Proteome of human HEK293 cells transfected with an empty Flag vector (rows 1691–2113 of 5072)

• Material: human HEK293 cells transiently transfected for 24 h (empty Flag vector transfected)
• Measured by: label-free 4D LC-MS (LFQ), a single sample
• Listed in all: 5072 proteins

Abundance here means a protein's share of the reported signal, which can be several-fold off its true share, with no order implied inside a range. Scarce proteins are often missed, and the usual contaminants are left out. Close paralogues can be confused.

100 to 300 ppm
Mitochondrial inner membrane m-AAA protease component AFG3L2 (AFG3L2); Acylglycerol kinase, mitochondrial (AGK); AP-3 complex subunit beta-1 (AP3B1); Delta(24)-sterol reductase (DHCR24); EH domain-containing protein 4 (EHD4); Exosome complex component MTR3 (EXOSC6); Guanine nucleotide-binding protein-like 3 (GNL3); Protein HTATIP2 (HTATIP2); Interferon regulatory factor 2-binding protein 2 (IRF2BP2); Methionine adenosyltransferase 2 subunit beta (MAT2B); Small ribosomal subunit protein mS22 (MRPS22); Condensin complex subunit 1 (NCAPD2); H/ACA ribonucleoprotein complex subunit 3 (NOP10); Serine/threonine-protein phosphatase 2A 56 kDa regulatory subunit delta isoform (PPP2R5D); Double-strand-break repair protein rad21 homolog (RAD21); STE20-like serine/threonine-protein kinase (SLK); Alpha-synuclein (SNCA); Superoxide dismutase [Mn], mitochondrial (SOD2); Ubiquitin carboxyl-terminal hydrolase 15 (USP15); WD repeat-containing protein 3 (WDR3).
Exportin-5 (XPO5); Synaptobrevin homolog YKT6 (YKT6); Zinc finger protein 428 (ZNF428).

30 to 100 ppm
Iron-sulfur clusters transporter ABCB7, mitochondrial (ABCB7); ATP-binding cassette sub-family D member 3 (ABCD3); Abl interactor 1 (ABI1); Short/branched chain specific acyl-CoA dehydrogenase, mitochondrial (ACADSB); Fatty acid CoA ligase Acsl3 (ACSL3); Acireductone dioxygenase (ADI1); Arf-GAP domain and FG repeat-containing protein 1 (AGFG1); GTP:AMP phosphotransferase AK3, mitochondrial (AK3); Succinate-semialdehyde dehydrogenase, mitochondrial (ALDH5A1); Dolichyl-phosphate beta-glucosyltransferase (ALG5); Dolichyl pyrophosphate Glc1Man9GlcNAc2 alpha-1,3-glucosyltransferase (ALG8); Anaphase-promoting complex subunit 1 (ANAPC1); Annexin A3 (ANXA3); AP-2 complex subunit alpha-1 (AP2A1); AP-2 complex subunit sigma (AP2S1); AP-3 complex subunit sigma-1 (AP3S1); DNA dC->dU-editing enzyme APOBEC-3C (APOBEC3C); Amyloid-beta precursor protein (APP); Rho GTPase-activating protein 1 (ARHGAP1); PRA1 family protein 3 (ARL6IP5); Armadillo repeat-containing protein 6 (ARMC6); Actin-related protein 2/3 complex subunit 5-like protein (ARPC5L); Outer mitochondrial transmembrane helix translocase (ATAD1).
Ubiquitin-like-conjugating enzyme ATG3 (ATG3); ATP synthase subunit epsilon-like protein, mitochondrial (ATP5F1EP2/ATP5F1E); V-type proton ATPase subunit C 1 (ATP6V1C1); Ataxin-7-like protein 3B (ATXN7L3B); BAG family molecular chaperone regulator 3 (BAG3); Bcl-2 homologous antagonist/killer (BAK1); B-cell CLL/lymphoma 7 protein family member C (BCL7C); Protein bicaudal D homolog 2 (BICD2); BH3-interacting domain death agonist (BID); Bromodomain-containing protein 2 (BRD2); Bromodomain-containing protein 3 (BRD3); Bystin (BYSL); Core-binding factor subunit beta (CBFB); Coiled-coil and C2 domain-containing protein 1A (CC2D1A); Cell division cycle and apoptosis regulator protein 1 (CCAR1); Coiled-coil domain-containing protein 43 (CCDC43); Coiled-coil domain-containing protein 86 (CCDC86); CD276 antigen (CD276); CD2 antigen cytoplasmic tail-binding protein 2 (CD2BP2); Cyclin-dependent kinase 12 (CDK12); Phosphatidate cytidylyltransferase 2 (CDS2); CCAAT/enhancer-binding protein zeta (CEBPZ); Centromere protein V (CENPV).
Cilia- and flagella-associated protein 20 (CFAP20); Calcium homeostasis endoplasmic reticulum protein (CHERP); Anamorsin (CIAPIN1); CDGSH iron-sulfur domain-containing protein 1 (CISD1); Clustered mitochondria protein homolog (CLUH); CCR4-NOT transcription complex subunit 9 (CNOT9); Coronin-7 (CORO7); Cytochrome c oxidase copper chaperone (COX17); Cytochrome c oxidase subunit 6B1 (COX6B1); Cytochrome c oxidase subunit 7A2-like, mitochondrial (COX7A2L); Cleavage and polyadenylation specificity factor subunit 1 (CPSF1); Cartilage-associated protein (CRTAP); Tyrosine-protein kinase CSK (CSK); Casein kinase I isoform alpha (CSNK1A1/CSNK1A1L); Cullin-1 (CUL1); Cytoplasmic FMR1-interacting protein 1 (CYFIP1); Lanosterol 14-alpha demethylase (CYP51A1); Small ribosomal subunit protein mS29 (DAP3); DDB1- and CUL4-associated factor 7 (DCAF7); Dynactin subunit 4 (DCTN4); L-xylulose reductase (DCXR); Probable ATP-dependent RNA helicase DDX27 (DDX27); ATP-dependent RNA helicase DDX54 (DDX54).
2,4-dienoyl-CoA reductase [(3E)-enoyl-CoA-producing], mitochondrial (DECR1); Sphingolipid delta(4)-desaturase DES1 (DEGS1); Pre-mRNA-splicing factor ATP-dependent RNA helicase DHX16 (DHX16); Probable ATP-dependent RNA helicase DHX37 (DHX37); Exosome complex exonuclease RRP44 (DIS3); DnaJ homolog subfamily C member 8 (DNAJC8); 5-hydroxymethyl-dUMP N-hydrolase (DNPH1); Deoxynucleotidyltransferase terminal-interacting protein 2 (DNTTIP2); Dipeptidyl peptidase 8 (DPP8); Dihydropyrimidinase-related protein 5 (DPYSL5); Dr1-associated corepressor (DRAP1); D-aminoacyl-tRNA deacylase 1 (DTD1); EF-hand domain-containing protein D2 (EFHD2); Eukaryotic translation initiation factor 2A (EIF2A); Translation initiation factor eIF2B subunit gamma (EIF2B3); Translation initiation factor eIF2B subunit epsilon (EIF2B5); Elongator complex protein 2 (ELP2); Gamma-enolase (ENO2); Enolase-phosphatase E1 (ENOPH1); Epidermal growth factor receptor substrate 15-like 1 (EPS15L1); Endoplasmic reticulum-Golgi intermediate compartment protein 3 (ERGIC3); Exosome complex component CSL4 (EXOSC1); Exosome complex component RRP4 (EXOSC2).
Exosome complex component RRP46 (EXOSC5); Exosome complex component RRP42 (EXOSC7); Exosome complex component RRP43 (EXOSC8); Exosome complex component RRP45 (EXOSC9); Histone-lysine N-methyltransferase EZH2 (EZH2); Fas apoptotic inhibitory molecule 1 (FAIM); Soluble lamin-associated protein of 75 kDa (FAM169A); Squalene synthase (FDFT1); FK506-binding protein 15 (FKBP15); Protein flightless-1 homolog (FLII); Formin-binding protein 1 (FNBP1); RNA-binding protein FXR2 (FXR2); Polypeptide N-acetylgalactosaminyltransferase 2 (GALNT2); Glutamine amidotransferase-like class 1 domain-containing protein 1 (GATD1); GRIP and coiled-coil domain-containing protein 2 (GCC2); Glutamate--cysteine ligase regulatory subunit (GCLM); Gem-associated protein 5 (GEMIN5); DNA replication complex GINS protein PSF2 (GINS2); Cytokine-like nuclear factor N-PAC (GLYR1); Glia maturation factor beta (GMFB); Guanine nucleotide-binding protein G(I)/G(S)/G(O) subunit gamma-10 (GNG10); Guanine nucleotide-binding protein G(I)/G(S)/G(O) subunit gamma-12 (GNG12); N-acetylglucosamine-6-sulfatase (GNS).
Vesicle transport protein GOT1B (GOLT1B); Golgi reassembly-stacking protein 2 (GORASP2); Golgi SNAP receptor complex member 2 (GOSR2); Glycerol-3-phosphate dehydrogenase, mitochondrial (GPD2); GPN-loop GTPase 1 (GPN1); Retinoic acid-induced protein 3 (GPRC5A); Glutathione S-transferase kappa 1 (GSTK1); General transcription factor 3C polypeptide 1 (GTF3C1); GTP-binding protein 1 (GTPBP1); Haloacid dehalogenase-like hydrolase domain-containing 5 (HDHD5); HEAT repeat-containing protein 1 (HEATR1); Heme-binding protein 2 (HEBP2); Protein HEXIM1 (HEXIM1); Adenosine 5'-monophosphoramidase HINT2 (HINT2); HLA class I histocompatibility antigen, C alpha chain (HLA-C); High mobility group nucleosome-binding domain-containing protein 5 (HMGN5); Heme oxygenase 1 (HMOX1); Heterogeneous nuclear ribonucleoprotein L-like (HNRNPLL); Heat shock factor-binding protein 1 (HSBP1); Hydroxysteroid dehydrogenase-like protein 2 (HSDL2); 17S U2 SnRNP complex component HTATSF1 (HTATSF1); Isocitrate dehydrogenase [NAD] subunit gamma, mitochondrial (IDH3G); Insulin-like growth factor 2 mRNA-binding protein 2 (IGF2BP2).
Protein Red (IK); Inositol monophosphatase 1 (IMPA1); Importin-8 (IPO8); Importin-9 (IPO9); Ras GTPase-activating-like protein IQGAP2 (IQGAP2); Iron-sulfur cluster assembly enzyme ISCU (ISCU); Isochorismatase domain-containing protein 2 (ISOC2); IST1 homolog (IST1); Inositol 1,4,5-trisphosphate receptor-interacting protein (ITPRIP); Lysine-specific histone demethylase 1A (KDM1A); Kinesin-like protein KIF11 (KIF11); Kinesin light chain 1 (KLC1); GTPase KRas (KRAS); Keratin, type I cytoskeletal 19 (KRT19); Kinectin (KTN1); Ragulator complex protein LAMTOR3 (LAMTOR3); Ragulator complex protein LAMTOR4 (LAMTOR4); Ribosomal biogenesis protein LAS1L (LAS1L); Galectin-3-binding protein (LGALS3BP); LIM and senescent cell antigen-like-containing domain protein 1 (LIMS1); Protein LLP homolog (LLPH); E3 ubiquitin-protein ligase listerin (LTN1); Acyl-protein thioesterase 1 (LYPLA1).
ADP-ribose glycohydrolase MACROD1 (MACROD1); Melanoma-associated antigen D1 (MAGED1); Microtubule-associated protein 1B (MAP1B); Microtubule-associated protein 1 light chain 3 beta 2 (MAP1LC3B2/MAP1LC3B/MAP1LC3A); Dual specificity mitogen-activated protein kinase kinase 1 (MAP2K1); Dual specificity mitogen-activated protein kinase kinase 2 (MAP2K2); Dual specificity mitogen-activated protein kinase kinase 3 (MAP2K3); Mitogen-activated protein kinase kinase kinase 4 (MAP3K4); Mediator of DNA damage checkpoint protein 1 (MDC1); NADP-dependent malic enzyme (ME1); Microfibrillar-associated protein 1 (MFAP1); Mitochondrial intermediate peptidase (MIPEP); MOB-like protein phocein (MOB4); Mannose-6-phosphate isomerase (MPI); Large ribosomal subunit protein uL11m (MRPL11); Large ribosomal subunit protein uL15m (MRPL15); Large ribosomal subunit protein bL19m (MRPL19); Large ribosomal subunit protein uL24m (MRPL24); Large ribosomal subunit protein bL32m (MRPL32); Large ribosomal subunit protein mL37 (MRPL37); Large ribosomal subunit protein mL38 (MRPL38); Large ribosomal subunit protein mL41 (MRPL41); Large ribosomal subunit protein mL42 (MRPL42).
Large ribosomal subunit protein mL43 (MRPL43); Large ribosomal subunit protein mL45 (MRPL45); Large ribosomal subunit protein mL49 (MRPL49); Large ribosomal subunit protein mL53 (MRPL53); Small ribosomal subunit protein uS10m (MRPS10); Small ribosomal subunit protein bS16m (MRPS16); Small ribosomal subunit protein bS1m (MRPS28); Small ribosomal subunit protein mS31 (MRPS31); Small ribosomal subunit protein mS35 (MRPS35); RNA-binding protein Musashi homolog 2 (MSI2); Cytochrome c oxidase subunit 1 (MT-CO1); NADH-ubiquinone oxidoreductase chain 1 (MT-ND1); Metaxin-2 (MTX2); Unconventional myosin-Id (MYO1D); Unconventional myosin-Va (MYO5A); Myoferlin (MYOF); NAD kinase 2, mitochondrial (NADK2); Nuclear cap-binding protein subunit 2 (NCBP2); Nck-associated protein 1 (NCKAP1); Protein NDRG3 (NDRG3); NADH dehydrogenase [ubiquinone] 1 alpha subcomplex subunit 2 (NDUFA2); NADH dehydrogenase [ubiquinone] 1 alpha subcomplex subunit 6 (NDUFA6); NADH dehydrogenase [ubiquinone] 1 alpha subcomplex assembly factor 2 (NDUFAF2).
NADH dehydrogenase [ubiquinone] 1 alpha subcomplex assembly factor 3 (NDUFAF3); NADH dehydrogenase [ubiquinone] 1 beta subcomplex subunit 9 (NDUFB9); NADH dehydrogenase [ubiquinone] iron-sulfur protein 7, mitochondrial (NDUFS7); Negative elongation factor B (NELFB); Negative elongation factor C/D (NELFCD); NFU1 iron-sulfur cluster scaffold homolog, mitochondrial (NFU1); NHL repeat-containing protein 2 (NHLRC2); 60S ribosome subunit biogenesis protein NIP7 homolog (NIP7); Protein NipSnap homolog 1 (NIPSNAP1); Omega-amidase NIT2 (NIT2); Notchless protein homolog 1 (NLE1); 60S ribosomal export protein NMD3 (NMD3); RNA-binding protein NOB1 (NOB1); Nucleolar complex protein 3 homolog (NOC3L); Nucleoplasmin-3 (NPM3); Ribosyldihydronicotinamide dehydrogenase [quinone] (NQO2); FMR1-interacting protein NUFIP2 (NUFIP2); Nuclear pore complex protein Nup107 (NUP107); Nuclear pore complex protein Nup160 (NUP160); Nucleoporin Nup37 (NUP37); Nuclear pore complex protein Nup88 (NUP88); Nuclear RNA export factor 1 (NXF1); Opioid growth factor receptor (OGFR).
Protein kinase C and casein kinase substrate in neurons protein 2 (PACSIN2); PALM2-AKAP2 fusion protein (PALM2AKAP2); Poly(A) polymerase alpha (PAPOLA); Poly(A)-specific ribonuclease PARN (PARN); Alpha-parvin (PARVA); Pterin-4-alpha-carbinolamine dehydratase (PCBD1); Pericentriolar material 1 protein (PCM1); Protein RRP5 homolog (PDCD11); Phosducin-like protein 3 (PDCL3); [Pyruvate dehydrogenase (acetyl-transferring)] kinase isozyme 2, mitochondrial (PDK2); Sister chromatid cohesion protein PDS5 homolog B (PDS5B); Pyridoxal kinase (PDXK); Peroxisomal membrane protein PEX14 (PEX14); Phosphopentomutase (PGM2); Phosphatidylinositol-binding clathrin assembly protein (PICALM); Phosphatidylinositol transfer protein alpha isoform (PITPNA); Phospholipase A-2-activating protein (PLAA); Phosphomannomutase 2 (PMM2); RNA-binding protein PNO1 (PNO1); Pogo transposable element with ZNF domain (POGZ); DNA polymerase delta subunit 2 (POLD2); Polymerase delta-interacting protein 3 (POLDIP3); DNA polymerase epsilon subunit 4 (POLE4).
DNA-directed RNA polymerases I and III subunit RPAC2 (POLR1D); DNA-directed RNA polymerase I subunit RPA34 (POLR1G); DNA-directed RNA polymerase II subunit RPB2 (POLR2B); DNA-directed RNA polymerase II subunit RPB3 (POLR2C); DNA-directed RNA polymerase II subunit RPB7 (POLR2G); DNA-directed RNA polymerase II subunit RPB11-a (POLR2J/POLR2J3/POLR2J2); Inorganic pyrophosphatase 2, mitochondrial (PPA2); Peptidyl-prolyl cis-trans isomerase E (PPIE); Peptidyl-prolyl cis-trans isomerase H (PPIH); Protein phosphatase 1 regulatory subunit 7 (PPP1R7); Nuclear inhibitor of protein phosphatase 1 (PPP1R8); Serine/threonine-protein phosphatase 4 catalytic subunit (PPP4C); Serine/threonine-protein phosphatase 4 regulatory subunit 2 (PPP4R2); Serine/threonine-protein phosphatase 6 catalytic subunit (PPP6C); Serine/threonine-protein phosphatase 6 regulatory subunit 3 (PPP6R3); DNA primase small subunit (PRIM1); 5'-AMP-activated protein kinase subunit beta-1 (PRKAB1); cAMP-dependent protein kinase catalytic subunit alpha (PRKACA); 5'-AMP-activated protein kinase subunit gamma-1 (PRKAG1); cAMP-dependent protein kinase type II-alpha regulatory subunit (PRKAR2A); U4/U6 small nuclear ribonucleoprotein Prp31 (PRPF31); Pre-mRNA-splicing factor 38A (PRPF38A); Pre-mRNA-processing factor 40 homolog A (PRPF40A).
Ribose-phosphate pyrophosphokinase 2 (PRPS2); Protein PRRC2C (PRRC2C); PSME3-interacting protein (PSME3IP1); Proteasome assembly chaperone 2 (PSMG2); Polypyrimidine tract-binding protein 3 (PTBP3); Phosphatidylserine synthase 2 (PTDSS2); Serine/threonine-protein phosphatase 2A activator (PTPA); Putative peptidyl-tRNA hydrolase PTRHD1 (PTRHD1); Pumilio homolog 3 (PUM3); Periodic tryptophan protein 2 homolog (PWP2); Glycogen phosphorylase, brain form (PYGB); Partner of Y14 and mago (PYM1); Dihydropteridine reductase (QDPR); Queuine tRNA-ribosyltransferase catalytic subunit 1 (QTRT1); Ras-related protein Rab-13 (RAB13); Ras-related protein Rab-35 (RAB35); Rab-like protein 6 (RABL6); Ribonucleoprotein PTB-binding 1 (RAVER1); RNA binding protein fox-1 homolog 2 (RBFOX2/RBFOX1); RNA-binding protein 10 (RBM10); Pre-mRNA-splicing factor RBM22 (RBM22); RNA-binding protein 26 (RBM26); RNA-binding protein 42 (RBM42).
RNA-binding motif, single-stranded-interacting protein 1 (RBMS1/RBMS3); Transcription factor p65 (RELA); Replication factor C subunit 3 (RFC3); Mitochondrial Rho GTPase 2 (RHOT2); Chaperone Ric-8A (RIC8A); Ribose-5-phosphate isomerase (RPIA); Ribosomal RNA processing protein 1 homolog A (RRP1); RRP12-like protein (RRP12); RRP15-like protein (RRP15); U3 small nucleolar RNA-interacting protein 2 (RRP9); Probable ribosome biogenesis protein RLP24 (RSL24D1); Phosphatidylinositol-3-phosphatase SAC1 (SACM1L); Deoxynucleoside triphosphate triphosphohydrolase SAMHD1 (SAMHD1); Secretory carrier-associated membrane protein 4 (SCAMP4); Scavenger receptor class B member 1 (SCARB1); Lysosome membrane protein 2 (SCARB2); Stearoyl-CoA desaturase (SCD); Sec1 family domain-containing protein 1 (SCFD1); Succinate dehydrogenase cytochrome b560 subunit, mitochondrial (SDHC); Signal peptidase complex catalytic subunit SEC11A (SEC11A); SEC23-interacting protein (SEC23IP); Nucleoporin SEH1 (SEH1L); Sideroflexin-4 (SFXN4).
Adapter SH3BGRL (SH3BGRL); Serine hydroxymethyltransferase, cytosolic (SHMT1); ADP/ATP translocase 1 (SLC25A4); Solute carrier family 2, facilitated glucose transporter member 1 (SLC2A1); Zinc transporter 7 (SLC30A7); Adenosine 3'-phospho 5'-phosphosulfate transporter 1 (SLC35B2); Survival motor neuron protein (SMN1); SNW domain-containing protein 1 (SNW1); Sorting nexin-12 (SNX12); Sorting nexin-5 (SNX5); Cohesin subunit SA-2 (STAG2); Serine/threonine-protein kinase 24 (STK24); Syntaxin-7 (STX7); Sulfotransferase 1A1 (SULT1A1/SULT1A2); Surfeit locus protein 2 (SURF2); Switch-associated protein 70 (SWAP70); Synaptophysin-like protein 1 (SYPL1); Tax1-binding protein 3 (TAX1BP3); TBC1 domain family member 15 (TBC1D15); Tubulin-specific chaperone E (TBCE); FAST kinase domain-containing protein 4 (TBRG4); Transcription elongation regulator 1 (TCERG1); Testis-expressed protein 10 (TEX10).
THO complex subunit 7 (THOC7); THUMP domain-containing protein 1 (THUMPD1); Mitochondrial import inner membrane translocase subunit Tim9 (TIMM9); Complex I assembly factor TIMMDC1, mitochondrial (TIMMDC1); TIP41-like protein (TIPRL); Transmembrane 9 superfamily member 4 (TM9SF4); Transmembrane emp24 domain-containing protein 4 (TMED4); Transmembrane emp24 domain-containing protein 5 (TMED5); Transmembrane protein 263 (TMEM263); Transmembrane protein 70, mitochondrial (TMEM70); Thioredoxin-related transmembrane protein 2 (TMX2); Transportin-3 (TNPO3); Toll-interacting protein (TOLLIP); TNF receptor-associated factor 2 (TRAF2); Trafficking protein particle complex subunit 3 (TRAPPC3); Trafficking protein particle complex subunit 8 (TRAPPC8); Zinc finger protein RFP (TRIM27); E3 ubiquitin-protein ligase TRIM33 (TRIM33); tRNA methyltransferase 10 homolog C (TRMT10C); Translocator protein (TSPO); Pre-rRNA-processing protein TSR2 homolog (TSR2); Twinfilin-2 (TWF2); Thioredoxin, mitochondrial (TXN2).
U2 snRNP-associated SURP motif-containing protein (U2SURP); Ubiquitin-like modifier-activating enzyme 6 (UBA6); Ubiquitin-conjugating enzyme E2 E3 (UBE2E3/UBE2E2); Ubiquitin-conjugating enzyme E2 S (UBE2S); Ubiquitin-conjugating enzyme E2 Z (UBE2Z); Putative E3 ubiquitin-protein ligase UBR7 (UBR7); Uridine-cytidine kinase 2 (UCK2); E3 UFM1-protein ligase 1 (UFL1); Ubiquitin-fold modifier 1 (UFM1); UDP-glucose 6-dehydrogenase (UGDH); UTP--glucose-1-phosphate uridylyltransferase (UGP2); General vesicular transport factor p115 (USO1); Ubiquitin carboxyl-terminal hydrolase 24 (USP24); Ubiquitin carboxyl-terminal hydrolase 39 (USP39); U3 small nucleolar RNA-associated protein 14 homolog A (UTP14A); U3 small nucleolar RNA-associated protein 15 homolog (UTP15); U3 small nucleolar RNA-associated protein 18 homolog (UTP18); Small subunit processome component 20 homolog (UTP20); Actin-binding protein WASF1 (WASF1); WD repeat-containing protein 18 (WDR18); WD repeat-containing protein 43 (WDR43); WD repeat-containing protein 46 (WDR46); WD repeat-containing protein 82 (WDR82).
Tyrosine--tRNA ligase, mitochondrial (YARS2); 3'-5' RNA helicase YTHDC2 (YTHDC2); YTH domain-containing family protein 1 (YTHDF1); Zinc finger CCCH-type antiviral protein 1 (ZC3HAV1); Zinc finger matrin-type protein 2 (ZMAT2); E3 ubiquitin-protein ligase ZNF598 (ZNF598); Cytoplasmic 60S subunit biogenesis factor ZNF622 (ZNF622); Centromere/kinetochore protein zw10 homolog (ZW10); Zinc finger ZZ-type and EF-hand domain-containing protein 1 (ZZEF1).